**Polr2b, DNA-directed RNA polymerase subunit beta in Rattus norvegicus**

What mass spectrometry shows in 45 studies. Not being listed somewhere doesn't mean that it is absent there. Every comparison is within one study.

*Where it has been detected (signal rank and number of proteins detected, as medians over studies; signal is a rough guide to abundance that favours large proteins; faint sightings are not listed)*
* atrial cardiomyocytes	#400 of 4400 (1 study)
* heart primordium	#720 of 7200 (1 study)
* R28 cells	#560 of 4200 (1 study)
* primitive heart tube	#980 of 7100 (1 study)
* thymus	#780 of 3800 (1 study)
* INS-1 cells	#960 of 5000 (1 study)
* biotube graft	#650 of 1600 (1 study)
* INS-1E cells	#1800 of 10000 (1 study)
* astrocytes	#1200 of 3700 (1 study)
* neurointermediate lobe of pituitary	#1800 of 7400 (2 studies, 1600 to 2000)
* frontal cortex	#1700 of 6700 (1 study)
* cardiomyocyte-neuron co-culture	#1100 of 2500 (1 study)
* ovary	#1100 of 2400 (1 study)
* testis	#1800 of 5600 (1 study)
* RCS cells	#1500 of 3400 (1 study)
* cardiomyocytes	#1900 of 5500 (1 study)
* heart	#2200 of 6500 (2 studies, 1400 to 3000)
* nucleus accumbens	#2100 of 5900 (2 studies, 1300 to 2900)
* prostate	#1700 of 3900 (1 study)
* lung	#2500 of 7600 (2 studies, 2100 to 2800)
* left atrium	#2200 of 5600 (1 study)
* right atrium	#2200 of 5700 (1 study)
* kidney	#2500 of 7300 (3 studies, 2200 to 4400)
* PC12 cells	#1800 of 3700 (2 studies, 1800 to 1900)
* cortical neurons	#2000 of 4700 (1 study)
* NR8383 cells	#2300 of 6000 (1 study)
* left ventricle	#2400 of 5400 (1 study)
* oligodendrocyte precursor cells	#1900 of 3400 (1 study)
* right ventricle	#2400 of 5300 (1 study)
* glomerulus	#2700 of 6200 (1 study)
* brain	#2700 of 6100 (2 studies, 860 to 4500)
* hippocampus	#3200 of 8000 (3 studies, 2600 to 3600)
* liver	#2300 of 4100 (5 studies, 1900 to 3100)
* submandibular gland	#2500 of 4700 (1 study)
* skeletal muscle	#2300 of 3400 (1 study)
* cerebellum molecular layer	#2800 of 5100 (1 study)
* spermatids	#2600 of 4200 (1 study)
* kidney tubules	#3100 of 5900 (1 study)
* cultured neuronal cells	#3200 of 6300 (1 study)
* medial prefrontal cortex	#2800 of 4500 (1 study)
* spermatocytes	#2800 of 4300 (1 study)
* bone marrow mesenchymal stromal cells	#3700 of 7300 (1 study)
* Sertoli cells	#2900 of 4400 (1 study)
* medial amygdala	#3100 of 4500 (1 study)

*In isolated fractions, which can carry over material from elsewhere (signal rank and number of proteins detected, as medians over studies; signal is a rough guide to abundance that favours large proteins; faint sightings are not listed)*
* INS-1E cells, nucleus	#1400 of 9300 (1 study)
* INS-1E cells, membranes	#1700 of 9300 (1 study)
* INS-1E cells, cytoplasm	#1600 of 6800 (1 study)
* L6 myoblasts, membranes	#1800 of 6200 (1 study)

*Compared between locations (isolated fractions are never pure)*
* Rattus norvegicus INS-1E cells | nucleus vs total lysate | 1.7× higher (n=3)
* Rattus norvegicus | testis vs kidney | 1.8× higher (n=4)